# Trypanosoma cruzi Tc00.1047053509683.70 (Outer arm dynein-like, putative) [Q4DLT7]

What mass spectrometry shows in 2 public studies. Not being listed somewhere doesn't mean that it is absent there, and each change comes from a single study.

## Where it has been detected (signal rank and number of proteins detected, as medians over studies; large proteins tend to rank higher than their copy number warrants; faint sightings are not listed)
* epimastigotes; #1900 of 7500 (1 study)
* cultured cells; #1700 of 3200 (1 study)
* cultured cells (Trypanosoma cruzi with Rattus norvegicus); #2100 of 3100 (1 study)

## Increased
* metacyclic trypomastigotes vs epimastigotes — Trypanosoma cruzi Sylvio X10 metacyclic trypomastigotes purified from culture vs Trypanosoma cruzi Sylvio X10 epimastigotes from axenic culture — 1.9x (n=4)

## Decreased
* amastigote vs epimastigote stage — Trypanosoma cruzi CL Brener parasites — 7.1x (n=8)